**Uncharacterized protein (ZMO1473), Zymomonas mobilis**

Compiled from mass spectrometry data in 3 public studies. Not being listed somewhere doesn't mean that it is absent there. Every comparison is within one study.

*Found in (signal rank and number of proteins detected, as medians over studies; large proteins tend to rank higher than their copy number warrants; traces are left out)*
cultured cells; rank 1200 of 1700 (1 study)

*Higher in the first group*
cellobiose-adapted growth vs glucose growth, in cell pellets of Zymomonas mobilis ZM4 expressing Caulobacter crescentus glycosyl hydrolase GH3: 3.3x (n=3)
sucrose-adapted growth vs glucose growth, in cell pellets of Zymomonas mobilis ZM4 expressing Caulobacter crescentus glycosyl hydrolase GH3: 2x (n=3)

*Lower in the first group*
aerobic vs anaerobic growth, rich medium, growth phase, in Zymomonas mobilis ZM4 cells grown in rich medium with glucose: 1.7x (n=3)